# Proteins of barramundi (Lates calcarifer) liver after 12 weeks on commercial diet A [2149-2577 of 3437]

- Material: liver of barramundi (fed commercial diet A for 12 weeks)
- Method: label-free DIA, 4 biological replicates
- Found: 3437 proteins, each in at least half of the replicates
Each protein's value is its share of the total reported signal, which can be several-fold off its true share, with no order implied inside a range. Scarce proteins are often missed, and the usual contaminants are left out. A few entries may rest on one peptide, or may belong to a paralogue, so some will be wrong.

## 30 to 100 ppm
Lipolysis stimulated lipoprotein receptor (A0A4W6BT25); Solute carrier family 7 member 2 (A0A4W6BXT1); Ig-like domain-containing protein (A0A4W6C1B4); Cadherin 2, type 1, N-cadherin (neuronal) (A0A4W6C5P8); Apoptosis inducing factor mitochondria associated 4 (A0A4W6DL17); Dynein heavy chain C-terminal domain-containing protein (A0A4W6EKP7); B30.2/SPRY domain-containing protein (A0A4W6F9G4); Histone H2B (A0A4W6FJQ2); Acyltransferase (EC 2.3.1.-) (A0A4W6FW70).
sn-1-specific diacylglycerol lipase ABHD11 (EC 3.1.1.116) (Alpha/beta hydrolase domain-containing protein 11) (ABHD11); non-specific serine/threonine protein kinase (EC 2.7.11.1) (AKT2); Alpha-methylacyl-CoA racemase (EC 5.1.99.4) (2-methylacyl-CoA racemase) (AMACR); AP complex subunit beta (AP2B1); Protein BCCIP homolog (BCCIP); Cugbp, Elav-like family member 2 (CELF2); Derlin (DERL1); DnaJ homolog subfamily C member 2 (DNAJC2); Deoxyhypusine hydroxylase (DOHH) (EC 1.14.99.29) (Deoxyhypusine dioxygenase) (Deoxyhypusine monooxygenase) (DOHH).
peptidylprolyl isomerase (EC 5.2.1.8) (FKBP4); N-acetylgalactosamine-6-sulfatase (EC 3.1.6.4) (Chondroitinsulfatase) (Galactose-6-sulfate sulfatase) (N-acetylgalactosamine-6-sulfate sulfatase) (GALNS); Growth hormone-inducible transmembrane protein (GHITM); GTP-binding protein 1 (GTPBP1); ferroxidase (EC 1.16.3.1) (HEPH); Heterogeneous nuclear ribonucleoprotein A3 (HNRNPA3); Surfeit 6 (KYAT1); Emerin (LOC108876496); Acidic leucine-rich nuclear phosphoprotein 32 family member (LOC108886837).
Apolipoprotein A-I (LOC108898295); LRP chaperone MESD (LDLR chaperone MESD) (Mesoderm development candidate 2) (Mesoderm development protein) (MESD); Migration and invasion enhancer 1 (MIEN1); Myeloid differentiation primary response protein MyD88 (MYD88); NADH dehydrogenase [ubiquinone] 1 alpha subcomplex subunit 13 (NDUFA13); NIF3-like protein 1 (NIF3L1); Niemann-Pick disease, type C1 (NPC1); NudC domain-containing protein 1 (NUDCD1); Geranylgeranyl transferase type-2 subunit alpha (EC 2.5.1.60) (Geranylgeranyl transferase type II subunit alpha) (RABGGTA).
Si:ch211-215k15.4 (si:ch211-215k15.4); Sorcin (sri); Syntaxin 4 (STX4); UDP-glucuronosyltransferase (EC 2.4.1.17) (ugt5d1); Methylosome protein WDR77 (Methylosome protein 50) (WD repeat-containing protein 77) (WDR77); Zinc finger protein 330 (Nucleolar autoantigen 36) (ZNF330).

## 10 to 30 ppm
Fibronectin type-III domain-containing protein (A0A4W6BM11); Ig-like domain-containing protein (A0A4W6BQ54); Ig-like domain-containing protein (A0A4W6BR84); Myosin, light chain kinase 5 (A0A4W6BZ36); EARP complex and GARP complex interacting protein 1 (A0A4W6BZH2); Thiosulfate sulfurtransferase like domain containing 1 (A0A4W6C384); NAD(P)(+)--arginine ADP-ribosyltransferase (EC 2.4.2.31) (Mono(ADP-ribosyl)transferase) (A0A4W6C685); C1q domain-containing protein (A0A4W6C732); Solute carrier family 25 member 51b (A0A4W6C744); protein O-GlcNAcase (EC 3.2.1.169) (Beta-N-acetylhexosaminidase) (Beta-hexosaminidase) (A0A4W6CA24); Ig-like domain-containing protein (A0A4W6CGG5); TLDc domain-containing protein (A0A4W6CLE9); ATP-binding cassette, sub-family C (CFTR/MRP), member 2 (A0A4W6CPD3); ADP-ribosylation factor (A0A4W6CQ97); Myosin IHb (A0A4W6CR23); Acyltransferase (EC 2.3.1.-) (A0A4W6CSF4); NACHT LRR and PYD domain-containing protein (A0A4W6CVA3); Ig-like domain-containing protein (A0A4W6CXE5); Ig-like domain-containing protein (A0A4W6D447); Histone H2B (A0A4W6D9U0); Serine/threonine-protein kinase OSR1 (EC 2.7.11.1) (Oxidative stress-responsive 1 protein) (A0A4W6DAY6); Uncharacterized protein (A0A4W6DCI4); Apple domain-containing protein (A0A4W6DFN6); Histone H1 (A0A4W6DM00).
Peptidase S1 domain-containing protein (A0A4W6DZR9); Probable glycerol kinase (EC 2.7.1.30) (ATP:glycerol 3-phosphotransferase) (A0A4W6E113); Putative WW-binding domain-containing protein (A0A4W6E391); Si:ch73-233m11.2 (A0A4W6E8I0); NHERF family PDZ scaffold protein 4b (A0A4W6EDW4); Ig-like domain-containing protein (A0A4W6ELJ2); Ig-like domain-containing protein (A0A4W6EMH9); Plakophilin 1a (A0A4W6EQ46); LIM zinc-binding domain-containing protein (A0A4W6F140); Ig-like domain-containing protein (A0A4W6F244); Vitellogenin domain-containing protein (A0A4W6F598); Cytochrome P450 2K1-like (A0A4W6F7W0); Ubiquitin carboxyl-terminal hydrolase CYLD (A0A4W6F8E9); Ig-like domain-containing protein (A0A4W6FCX2); NACHT domain-containing protein (A0A4W6FEH9); NACHT domain-containing protein (A0A4W6FF68); CCHC-type zinc finger, nucleic acid binding protein b (A0A4W6FHY5); Xin actin binding repeat containing 2b (A0A4W6FKD6); Protein phosphatase 1E (EC 3.1.3.16) (Ca(2+)/calmodulin-dependent protein kinase phosphatase N) (CaMKP-nucleus) (Partner of PIX 1) (Partner of PIX-alpha) (A0A4W6FPQ1); RRM domain-containing protein (A0A4W6FZ23); Leukocyte elastase inhibitor (Serpin B1) (Serpin B6) (A0A4W6G147); Activated RNA polymerase II transcriptional coactivator p15 (SUB1 homolog) (A0A4W6G4A9); Phosphatidylinositol transfer protein beta isoform (A0A4W6G5W9); ATP-binding cassette sub-family F member 1 (ABCF1).
Palmitoyl-protein thioesterase ABHD10, mitochondrial (ABHD10); Arachidonate--CoA ligase (EC 6.2.1.15) (EC 6.2.1.3) (ACSL5); Acetyl-coenzyme A synthetase, cytoplasmic (ACSS2); Actin-related protein 10 (ACTR10); Aspartoacylase (aminocyclase) 3, tandem duplicate 1 (ACY3); Disintegrin and metalloproteinase domain-containing protein 10 (EC 3.4.24.81) (Kuzbanian protein homolog) (adam10a); Acireductone dioxygenase (ADI1); Angiotensinogen (Serpin A8) (AGT); Activator of 90 kDa heat shock protein ATPase homolog 1 (AHSA1); Aminoacyl tRNA synthase complex-interacting multifunctional protein 2 (Multisynthase complex auxiliary component p38) (Protein JTV-1) (AIMP2); alcohol dehydrogenase (NADP(+)) (EC 1.1.1.2) (S-nitroso-CoA reductase) (AKR1A1); GDP-Man:Man(3)GlcNAc(2)-PP-Dol alpha-1,2-mannosyltransferase (EC 2.4.1.131) (ALG11); Alpha-1,3/1,6-mannosyltransferase ALG2 (EC 2.4.1.132) (EC 2.4.1.257) (GDP-Man:Man(1)GlcNAc(2)-PP-Dol alpha-1,3-mannosyltransferase) (ALG2); Aly/REF export factor (alyref); Acidic leucine-rich nuclear phosphoprotein 32 family member (ANP32E); AP-1 complex subunit gamma (AP1G1); Adaptor related protein complex 3 subunit sigma 2 (ap3s2); Apolipoprotein Eb (apoeb); Aquaporin (aqp12); ADP-ribosylation factor GTPase-activating protein 2 (Zinc finger protein 289) (ARFGAP2); Rho GTPase activating protein 12b (ARHGAP12); Rho guanine nucleotide exchange factor (GEF) 1b (Rho guanine nucleotide exchange factor 1b isoform X5) (arhgef1); Arrestin beta 2 (ARRB2); Arylsulfatase B (ARSB).
Cysteine protease (EC 3.4.22.-) (ATG4B); Calcium-transporting ATPase (EC 7.2.2.10) (atp2a2a); ATP synthase membrane subunit DAPIT, mitochondrial (ATP synthase membrane subunit k) (atp5md); ATP synthase peripheral stalk subunit F6, mitochondrial (ATP synthase peripheral stalk subunit F6) (ATP5PF); V-type proton ATPase subunit a (ATP6V0A1); V-type proton ATPase subunit (ATP6V0D1); Phospholipid-transporting ATPase (EC 7.6.2.1) (ATP8A2); ubiquitinyl hydrolase 1 (EC 3.4.19.12) (ATXN3L); BCL2-associated athanogene 6 (bag6); BAF nuclear assembly factor 1 (Barrier-to-autointegration factor) (BANF1); Basal cell adhesion molecule (Lutheran blood group) (Basal cell adhesion molecule isoform X1) (bcam); BolA-like protein 1 (BOLA1); 3'(2'),5'-bisphosphate nucleotidase 1 (BPNT1); Bri3 binding protein (BRI3BP); Mitotic checkpoint protein BUB3 (BUB3); Chromosome 2 open reading frame 76 (UPF0538 protein C2orf76 homolog) (C2orf76); Complement component 6, duplicate 2 (c6.2); Calcium-binding and coiled-coil domain-containing protein 2 (calcoco2); Soluble calcium-activated nucleotidase 1 (EC 3.6.1.6) (Apyrase homolog) (CANT1); F-actin-capping protein subunit alpha (capza1a); Chromobox homolog 1b (HP1 beta homolog Drosophila) (Chromobox protein homolog 1b isoform X2) (CBX1); CD302 molecule (CD302); Hsp90 co-chaperone Cdc37 (Hsp90 chaperone protein kinase-targeting subunit) (CDC37); Cell division cycle 5-like protein (CDC5L).
CDP-diacylglycerol--inositol 3-phosphatidyltransferase (EC 2.7.8.11) (CDIPT); Ceramide synthase 2a (CERS2); Charged multivesicular body protein 3 (CHMP3); Cysteine and histidine-rich domain-containing protein 1 (CHORD domain-containing protein 1) (CHORDC1); Probable cytosolic iron-sulfur protein assembly protein CIAO1 (WD repeat-containing protein 39) (CIAO1); creatine kinase (EC 2.7.3.2) (ckmb); Chloride intracellular channel protein (clic2); CCR4-NOT transcription complex subunit 1 (CCR4-associated factor 1) (CNOT1); COMM domain containing 2 (COMMD2); COMM domain containing 9 (COMM domain-containing protein 9 isoform X1) (commd9); Ubiquinone biosynthesis monooxygenase COQ6, mitochondrial (EC 1.14.13.-) (Coenzyme Q10 monooxygenase 6) (COQ6); Atypical kinase COQ8B, mitochondrial isoform X1 (Coenzyme Q8B) (COQ8B); Coronin (CORO7); Cytochrome c oxidase subunit 3 (COX3); Cytochrome c oxidase subunit 7C, mitochondrial (Cytochrome c oxidase polypeptide VIIc) (COX7C); Cysteine-rich protein 2 (CRIP2); Crooked neck-like protein 1 (Crooked neck homolog) (CRNKL1); Peroxisomal carnitine O-octanoyltransferase (EC 2.3.1.137) (CROT); Cold shock domain containing C2, RNA binding b (Cold shock domain-containing protein C2) (CSDC2); Cold shock domain-containing protein E1 (CSDE1); Casein kinase I isoform alpha (EC 2.7.11.1) (CK1) (CSNK1A1); Cathepsin S, ortholog 2, tandem duplicate 2 (Cathepsin S, ortholog2, tandem duplicate 1) (CTSS); Cullin-5 (CUL5); Small ribosomal subunit protein mS29 (DAP3).
DNA-damage inducible protein 2 (DDI1); Probable ATP-dependent RNA helicase DDX46 (EC 3.6.4.13) (DEAD box protein 46) (DDX46); DENN domain-containing protein 4C isoform X1 (DENN/MADD domain containing 4C) (DENND4C); DEP domain containing MTOR-interacting protein (DEPTOR); Diacylglycerol kinase (DAG kinase) (EC 2.7.1.107) (DGKA); Discs, large homolog 3 (Drosophila) (DLG3); Dynein axonemal assembly factor 10 (WD repeat-containing protein 92) (DNAAF10); DnaJ homolog subfamily C member 11 (DNAJC11); DnaJ heat shock protein family (Hsp40) member C13 (DNAJC13); Dpy-19-like 1, like (DPY19L1); D-aminoacyl-tRNA deacylase (EC 3.1.1.96) (DTD1); Endothelin-converting enzyme 1 (EC 3.4.24.71) (ECE1); Enhancer of mRNA-decapping protein 4 (EDC4); Translation initiation factor eIF2B subunit beta (eIF2B GDP-GTP exchange factor subunit beta) (EIF2B2); Eukaryotic translation initiation factor 2D (Ligatin) (EIF2D); Eukaryotic translation initiation factor 3 subunit M (eIF3m) (EIF3M); Eukaryotic translation initiation factor 4E binding protein 1 (EIF4EBP1); Elastin microfibril interfacer 1a (emilin1a); Ependymin (epd); Aminopeptidase (EC 3.4.11.-) (erap2); Ergosterol biosynthesis 28 homolog (ERG28); Extended synaptotagmin-like protein 2a (ESYT2); Exocyst complex component 3 (Exocyst complex component Sec6) (EXOC3); Exocyst complex component Sec8 (EXOC4).
FAS-associated factor 2 (UBX domain-containing protein 8) (FAF2); Fibulin-1 (FBLN1); NADPH:adrenodoxin oxidoreductase, mitochondrial (EC 1.18.1.6) (FDXR); FERM domain containing kindlin 3b (Fermitin family homolog 3b) (FERMT3); Four and a half LIM domains protein 1 (FHL1); peptidylprolyl isomerase (EC 5.2.1.8) (FKBP8); FLVCR choline and putative heme transporter 2 (FLVCR2); Fibronectin type-III domain-containing protein 3A (FNDC3A); Fascin (FSCN1); G3BP stress granule assembly factor 2a (G3BP2); N-acetylgalactosamine kinase (EC 2.7.1.157) (GalNAc kinase) (Galactokinase 2) (GALK2); Gigaxonin (GAN); Glucosidase, alpha (GANC); GTPase-activating protein and VPS9 domain-containing protein 1 (GAPVD1); Non-lysosomal glucosylceramidase (NLGase) (EC 3.2.1.45) (GBA2); GTP cyclohydrolase 1 feedback regulatory protein (GTP cyclohydrolase I feedback regulatory protein) (GCHFR); GRB10 interacting GYF protein 2 (GRB10-interacting GYF protein 2 isoform X2) (GIGYF2); Glutaredoxin-related protein 5, mitochondrial (Monothiol glutaredoxin-5) (GLRX5); Ganglioside GM2 activator (GM2A); Glia maturation factor (gmfg); GNAS complex locus (GNAS); Guanine nucleotide binding protein (G protein), beta polypeptide 4b (GNB4); Dihydroxyacetone phosphate acyltransferase isoform X1 (gnpat2); Glucosamine-6-phosphate isomerase (EC 3.5.99.6) (Glucosamine-6-phosphate isomerase) (GNPDA1).
COP9 signalosome complex subunit 1 (GPS1); G-rich RNA sequence binding factor 1 (G-rich sequence factor 1) (grsf1); glutathione-disulfide reductase (EC 1.8.1.7) (GSR); Huntingtin-interacting protein 1-related protein (HIP1); hydroxymethylglutaryl-CoA lyase (EC 4.1.3.4) (HMGCL); Hydroxysteroid (17-beta) dehydrogenase 7 (Plasminogen activator inhibitor 1 RNA-binding protein isoform X2) (HSD17B7); (3R)-3-hydroxyacyl-CoA dehydrogenase (HSD17B8); isoleucine--tRNA ligase (EC 6.1.1.5) (Isoleucyl-tRNA synthetase) (IARS2); Isocitrate dehydrogenase (IDH3G); Gamma-interferon-inducible lysosomal thiol reductase (EC 1.8.-.-) (Gamma-interferon-inducible protein IP-30) (ifi30a); Scaffold protein ILK (ILK-1) (ILK-2) (Inactive integrin-linked kinase) (p59ILK) (ILK); Inosine-5'-monophosphate dehydrogenase (IMP dehydrogenase) (IMPD) (IMPDH) (EC 1.1.1.205) (IMPDH1); Importin 9 (IPO9); IST1 homolog (Charged multivesicular body protein 8) (IST1); Intersectin-1 (ITSN1); Jupiter microtubule associated homolog 2 (JPT2); 3-dehydrosphinganine reductase (EC 1.1.1.102) (KDSR); Kinesin family member 26Aa (KIF26A); Kelch domain containing 4 (Kelch domain-containing protein 4) (KLHDC4); GTPase KRas (KRAS); Kinectin 1 (Kinectin isoform X1) (KTN1); Lactamase, beta (Serine beta-lactamase-like protein LACTB, mitochondrial isoform X2) (LACTB); LIM and SH3 domain protein 1 (LASP1); Probable D-lactate dehydrogenase, mitochondrial (EC 1.1.2.4) (LDHD).
Leukocyte receptor cluster member 9 isoform X1 (leng9); Mitochondrial proton/calcium exchanger protein (Electroneutral mitochondrial K(+)/H(+)exchanger) (Leucine zipper-EF-hand-containing transmembrane protein 1) (LETM1); Hepatic triacylglycerol lipase (EC 3.1.1.3) (EC 3.1.1.32) (EC 3.1.1.5) (Lipase member C) (Lysophospholipase) (Phospholipase A1) (LIPC); Lipase maturation factor (LMF2); Cytochrome c (LOC108872926); UDP-glucuronosyltransferase (EC 2.4.1.17) (LOC108876938); Torsin-1A-interacting protein 1/2 AAA+ activator domain-containing protein (LOC108877402); Uncharacterized protein YwnB isoform X2 (LOC108877715); NACHT, LRR and PYD domains-containing protein 3-like isoform X1 (LOC108879338); Serine/threonine-protein kinase 24 (EC 2.7.11.1) (Mammalian STE20-like protein kinase 3) (STE20-like kinase MST3) (LOC108880201); Tubulin alpha chain (LOC108880419); Transportin 2 (LOC108880441); Ras-related protein Rap-1b (EC 3.6.5.2) (LOC108884107); Tripartite motif containing 25 (LOC108884563); RNA binding motif, single stranded interacting protein 2a (LOC108885978); Cell division control protein 42 homolog (EC 3.6.5.2) (LOC108887526); Retinol dehydrogenase 8 (Zmp:0000001048) (LOC108889437); RNA helicase (EC 3.6.4.13) (LOC108889467); unspecific monooxygenase (EC 1.14.14.1) (LOC108896255); 14-3-3-like protein (LOC108898131); Dipeptidyl-peptidase 4 (LOC108900584); C-type lectin domain-containing protein (LOC108901835); U6 snRNA-associated Sm-like protein LSm4 (LSM4); Latexin (lxn).
mitogen-activated protein kinase (EC 2.7.11.24) (MAPK13); Myristoylated alanine-rich C-kinase substrate (MARCKS); Methylcrotonoyl-CoA carboxylase subunit alpha, mitochondrial (MCCC1); Multiple coagulation factor deficiency 2, ER cargo receptor complex subunit (MCFD2); Mediator of RNA polymerase II transcription subunit 18 (Mediator complex subunit 18) (MED18); CTAGE family member 2 isoform X2 (mia2); MOB kinase activator 1A (MOB1A); Methylthioribose-1-phosphate isomerase (MRI1); 28S ribosomal protein S22, mitochondrial (Mitochondrial ribosomal protein S22) (MRPS22); Small ribosomal subunit protein mS25 (28S ribosomal protein S25, mitochondrial) (MRPS25); Ribosome assembly factor mrt4 (MRTO4); Mitochondrial carrier homolog 2 (MTCH2); Methylenetetrahydrofolate reductase (NADPH) (EC 1.5.1.53) (MTHFR); Methenyltetrahydrofolate synthase domain-containing protein (MTHFSD); Myotubularin (EC 3.1.3.95) (Phosphatidylinositol-3,5-bisphosphate 3-phosphatase) (Phosphatidylinositol-3-phosphate phosphatase) (MTM1); Myotubularin related protein 10 (MTMR10); Serine/threonine-protein kinase TOR (EC 2.7.11.1) (MTOR); Methionine synthase (EC 2.1.1.13) (5-methyltetrahydrofolate--homocysteine methyltransferase) (MTR); Myosin light polypeptide 6 (myl6); Unconventional myosin-VI (Unconventional myosin-6) (MYO6); Myoferlin (MYOF); N-alpha-acetyltransferase 50 (EC 2.3.1.258) (N-epsilon-acetyltransferase 50) (NatE catalytic subunit) (NAA50); NEDD8-activating enzyme E1 regulatory subunit (NAE1); ATP-dependent (S)-NAD(P)H-hydrate dehydratase (EC 4.2.1.93) (ATP-dependent NAD(P)HX dehydratase) (NAXD).
Neural cell adhesion molecule 1a (NCAM1); NADH-ubiquinone oxidoreductase chain 1 (EC 7.1.1.2) (ND1); NADH-ubiquinone oxidoreductase chain 4 (EC 7.1.1.2) (ND4); NADH dehydrogenase [ubiquinone] 1 alpha subcomplex subunit 12 (NDUFA12); NADH dehydrogenase [ubiquinone] 1 alpha subcomplex subunit 7 (Complex I-B14.5a) (NADH-ubiquinone oxidoreductase subunit B14.5a) (NDUFA7); Acyl carrier protein (NDUFAB1); Ribosome quality control complex subunit NEMF (Nuclear export mediator factor) (NEMF); Cysteine desulfurase (EC 2.8.1.7) (NFS1); Niban apoptosis regulator 2b (Protein Niban 2b) (NIBAN2); Nipsnap homolog 3A (C. elegans) (Protein NipSnap homolog 3A isoform X1) (NIPSNAP3A); Guanylate cyclase (EC 4.6.1.2) (npr2); Neutral sphingomyelinase (N-SMase) activation associated factor (NSMAF); tRNA (cytosine(34)-C(5))-methyltransferase (NSUN2); Cytosolic purine 5'-nucleotidase (EC 2.7.1.77) (EC 3.1.3.5) (EC 3.1.3.99) (Cytosolic nucleoside phosphotransferase 5'N) (nt5c2a); Protein odr-4 homolog (ODR4); 2-oxoglutarate dehydrogenase complex component E1 (ogdhb); 2-oxoglutarate dehydrogenase-like, mitochondrial (EC 1.2.4.2) (2-oxoglutarate dehydrogenase complex component E1-like) (Alpha-ketoglutarate dehydrogenase-like) (OGDHL); Endoplasmic reticulum lectin (Protein OS-9) (OS9); Polyadenylate-binding protein (PABP) (PABPC3); Lissencephaly-1 homolog (PAFAH1B1); non-specific serine/threonine protein kinase (EC 2.7.11.1) (pak2b); Peroxisomal N(1)-acetyl-spermine/spermidine oxidase (Polyamine oxidase) (PAOX); Protein-L-isoaspartate O-methyltransferase (EC 2.1.1.77) (PCMT1); Pdgfa associated protein 1b (PDAP1).
PDS5 cohesin associated factor B (Sister chromatid cohesion protein PDS5 homolog B) (PDS5B); Phosphatidylethanolamine N-methyltransferase (PEAMT) (PEMT) (EC 2.1.1.17) (EC 2.1.1.71) (Phospholipid methyltransferase) (PLMT) (PEMT); Prefoldin subunit 4 (PFDN4); Peptidoglycan recognition protein 6 (pglyrp6); Phosphoglucomutase 5 (PGM5); 5-phosphohydroxy-L-lysine phospho-lyase (PHYKPL); Phosphatidylinositol 5-phosphate 4-kinase type-2 alpha (PIP4K2A); Phosphatidylinositol transfer protein beta isoform (pitpnb); Plakophilin 3a (PKP3); Phosphoinositide phospholipase C (EC 3.1.4.11) (PLCD3); Phospholipase (EC 3.1.4.4) (PLD2); Pleckstrin homology domain-containing family F member 2 (PLEKHF2); Peptidase M20 domain containing 2 (PM20D2); inorganic diphosphatase (EC 3.6.1.1) (PPA2); Phosphatidic acid phosphatase type 2D (ppap2d); Protein phosphatase 1, regulatory (inhibitor) subunit 2 (Protein phosphatase inhibitor 2 isoform X2) (ppp1r2); Serine/threonine protein phosphatase 2A regulatory subunit (PPP2R5A); Prolactin regulatory element binding (Prolactin regulatory element-binding protein isoform X1) (PREB); 5'-AMP-activated protein kinase subunit beta-1b (Protein kinase, AMP-activated, beta 1 non-catalytic subunit, b) (PRKAB1); Protein arginine N-methyltransferase 3 (EC 2.1.1.319) (Heterogeneous nuclear ribonucleoprotein methyltransferase-like protein 3) (PRMT3); Vitamin K-dependent protein C (EC 3.4.21.69) (Anticoagulant protein C) (Autoprothrombin IIA) (Blood coagulation factor XIV) (PROC); Phosphoribosyl pyrophosphate synthase-associated protein 2 (PRPSAP2); 26S proteasome non-ATPase regulatory subunit 5 (PSMD5); Proteasome inhibitor PI31 subunit (PSMF1).
Prostaglandin E synthase 2 (EC 5.3.99.3) (Microsomal prostaglandin E synthase 2) (PTGES2); Prostaglandin E synthase 3 (PTGES3); 15-oxoprostaglandin 13-reductase (EC 1.3.1.48) (PTGR3); Tyrosine-protein phosphatase non-receptor type (EC 3.1.3.48) (PTPN11); Pseudouridylate synthase 1 homolog (PUS1); Pyrroline-5-carboxylate reductase (EC 1.5.1.2) (pycr1a); small monomeric GTPase (EC 3.6.5.2) (RAB11A); RAB31, member RAS oncogene family (Ras-related protein Rab-31) (RAB31); Geranylgeranyl transferase type-2 subunit beta (EC 2.5.1.60) (RABGGTB); Rab-like protein 3 (RABL3); RalA-binding protein 1 (RALBP1); E3 SUMO-protein ligase RanBP2 (Ran-binding protein 2) (RANBP2); Ran GTPase-activating protein 1 (RANGAP1); Probable arginine--tRNA ligase, mitochondrial (EC 6.1.1.19) (Arginyl-tRNA synthetase) (RARS2); RNA binding motif protein 39b (RBM39); Retinol dehydrogenase 14b (RDH14); RING-box protein 2 (EC 2.3.2.27) (EC 2.3.2.32) (RING finger protein 7) (Sensitive to apoptosis gene protein) (RNF7); RNA binding protein S1, serine-rich domain (RNPS1); Rho-associated protein kinase (EC 2.7.11.1) (ROCK1); Regulation of nuclear pre-mRNA domain containing 1B (Regulation of nuclear pre-mRNA domain-containing protein 1B) (RPRD1B); RAS related (Ras-related protein R-Ras) (RRAS); NAD(P)H oxidoreductase RTN4IP1, mitochondrial (RTN4IP1); RUS family member 1 (RUS1 family protein C16orf58 homolog) (RUSF1); SUMO-activating enzyme subunit 1 (Ubiquitin-like 1-activating enzyme E1A) (SAE1).
Diamine acetyltransferase 2b (Spermidine/spermine N1-acetyltransferase family member 2b) (SAT2); Spermidine/spermine N1-acetyltransferase family member 2a, tandem duplicate 1 (Thialysine N-epsilon-acetyltransferase isoform X1) (sat2a.1); Secernin 3 (Secernin-3 isoform X1) (SCRN3); 45 kDa calcium-binding protein (Stromal cell-derived factor 4) (SDF4); Protein transport protein Sec31A (SEC31-like protein 1) (SEC31-related protein A) (SEC31B); Nucleoporin SEH1 isoform X1 (SEH1-like (S. cerevisiae)) (SEH1L); Selenoprotein O (SELENOO); Septin (SEPTIN10); Septin (SEPTIN8); Serpin peptidase inhibitor, clade B (ovalbumin), member 1 (SERPINB1); Splicing factor 3A subunit 1 (SF3A1); Sidoreflexin (SFXN3); Amine oxidase (EC 1.4.3.-) (si:ch211-127i16.2); Carcinoembryonic antigen-related cell adhesion molecule 5 (Si:ch211-264f5.6) (si:ch211-264f5.6); Carboxylic ester hydrolase (EC 3.1.1.-) (si:ch211-71n6.4); Si:dkey-256h2.1 (si:dkey-256h2.1); Drebrin (Developmentally-regulated brain protein) (si:dkey-40c11.2); NAD-dependent protein deacetylase sirtuin-7 (EC 2.3.1.286) (NAD-dependent protein deacylase sirtuin-7) (Regulatory protein SIR2 homolog 7) (SIR2-like protein 7) (SIRT7); Solute carrier family 22 member 18 (Organic cation transporter-like protein 2) (slc22a18); Solute carrier family 25 member 12 (SLC25A12); Arachidonate--CoA ligase (EC 6.2.1.15) (EC 6.2.1.3) (Long-chain-fatty-acid--CoA ligase) (SLC27A4); Zinc transporter (SLC30A7); Proton-coupled zinc antiporter SLC30A9, mitochondrial (Solute carrier family 30 member 9) (Zinc transporter 9) (SLC30A9); Solute carrier family 35 member A1 (SLC35A1).
Solute carrier family 7 member 1 (SLC7A1); Sarcolemmal membrane-associated protein (SLMAP); Structural maintenance of chromosomes protein (SMC1A); Structural maintenance of chromosomes protein (SMC3); Small nuclear ribonucleoprotein Sm D3 (Sm-D3) (snRNP core protein D3) (SNRPD3); Spartin (SPART); Spermatogenesis-associated serine-rich protein 2 (spats2); FACT complex subunit SSRP1 (SSRP1); Small ubiquitin-related modifier (SUMO) (SUMO1); FACT complex subunit (SUPT16H); Supervillin a (SVIL); RING-type E3 ubiquitin transferase (EC 2.3.2.27) (SYVN1); Tyrosine aminotransferase (TAT) (EC 2.6.1.5) (TAT); TBC1 domain family member 8B (TBC1D8B); FAST kinase domain-containing protein 4 (Protein TBRG4) (Transforming growth factor beta regulator 4) (TBRG4); Testis derived transcript (3 LIM domains) (TES); Threonine aldolase 1 (tha1); THAP domain containing 4 (THAP domain-containing protein 4) (thap4); THUMP domain containing 3 (THUMP domain-containing protein 3) (THUMPD3); Talin 2a (Talin-2a isoform X1) (TLN2); Delta(14)-sterol reductase TM7SF2 (TM7SF2); Transmembrane protein 14C (TMEM14C); Transmembrane protein 205 (tmem205); Transmembrane protein 38B (Trimeric intracellular cation channel type B isoform X1) (TMEM38B).
Trimethyllysine dioxygenase, mitochondrial (TMLHE); Tensin 1 (TNS1); DNA topoisomerase 2 (EC 5.6.2.2) (TOP2B); Translocation associated membrane protein 1 (TRAM1L1); Trafficking protein particle complex subunit (TRAPPC3); Tripartite motif containing 35-28 (trim35-28); tRNA selenocysteine-associated protein 1 (trnau1apb); Tumor susceptibility 101a (tsg101a); Translin (Component 3 of promoter of RISC) (TSN); Tetraspanin-31 (TSPAN31); Tetratricopeptide repeat protein 27 (TTC27); SUMO-activating enzyme subunit 2 (EC 2.3.2.-) (UBA2); E2 ubiquitin-conjugating enzyme (EC 2.3.2.23) (UBE2D1); Ubiquilin-4 (UBQLN4); Uridine phosphorylase (EC 2.4.2.3) (UPP1); Uroporphyrinogen-III synthase (EC 4.2.1.75) (Hydroxymethylbilane hydrolyase [cyclizing]) (Uroporphyrinogen-III cosynthase) (UROS); Ubiquitin carboxyl-terminal hydrolase (EC 3.4.19.12) (USP10); Ubiquitin carboxyl-terminal hydrolase 7 (EC 3.4.19.12) (Deubiquitinating enzyme 7) (Ubiquitin thioesterase 7) (Ubiquitin-specific-processing protease 7) (USP7); ubiquitinyl hydrolase 1 (EC 3.4.19.12) (USP9Y); Vacuolar protein sorting 13 homolog A (VPS13A); Vacuolar protein sorting 26 homolog B, like (VPS26B); VPS35 endosomal protein-sorting factor-like (VPS35L); Vitronectin b (vtnb); von Willebrand factor A domain containing 10, tandem duplicate 1 (von Willebrand factor A domain-containing protein 7) (vwa10.2).
Probable enoyl-CoA hydratase isoform X2 (Zgc:101569) (zgc:101569); Capping protein-inhibiting regulator of actin dynamics isoform X2 (zgc:66433); CAAX prenyl protease (EC 3.4.24.84) (ZMPSTE24).